Trypanosoma cruzi Uncharacterized protein (Tc00.1047053511815.170)

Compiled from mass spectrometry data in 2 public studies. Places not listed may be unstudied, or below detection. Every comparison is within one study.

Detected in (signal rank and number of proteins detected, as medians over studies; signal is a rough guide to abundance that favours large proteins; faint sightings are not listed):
epimastigotes	#160 of 7500 (1 study)
trypomastigotes	#120 of 3400 (1 study)
amastigotes	#150 of 4700 (1 study)
cultured cells	#230 of 1900 (1 study)